Title: Zea mays opr5, 12-oxo-phytodienoic acid reductase5

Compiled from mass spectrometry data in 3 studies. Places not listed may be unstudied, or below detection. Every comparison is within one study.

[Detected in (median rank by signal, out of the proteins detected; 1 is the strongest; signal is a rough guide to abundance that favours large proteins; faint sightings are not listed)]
• root (Zea mays with Herbaspirillum seropedicae)	no. 480 of 1000 (1 study)
• root	no. 1900 of 5200 (1 study)

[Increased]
• low nitrogen (10% N) vs high nitrogen (100% N) — leaves of popcorn inbred line P2 (high nitrogen use efficiency) at V6 stage — 1.9× (n=3)